Title: LOC120096209, glyceraldehyde-3-phosphate dehydrogenase (phosphorylating) in Rattus norvegicus [F1M4G6]

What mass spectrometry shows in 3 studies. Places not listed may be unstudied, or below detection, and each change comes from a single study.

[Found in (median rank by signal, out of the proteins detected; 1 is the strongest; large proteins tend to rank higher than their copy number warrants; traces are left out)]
  saliva [rank 110 of 360 (1 study)]
  PC12 cells [rank 550 of 3900 (1 study)]

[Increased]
  3 days of differentiation vs undifferentiated myoblasts — membrane-enriched fraction of rat L6 myoblast cell line differentiated into myotubes — 1.8× (n=3)
  7-day myotubes vs undifferentiated myoblasts — membrane-enriched fraction of rat L6 myoblast cell line differentiated into myotubes — 2.1× (n=3)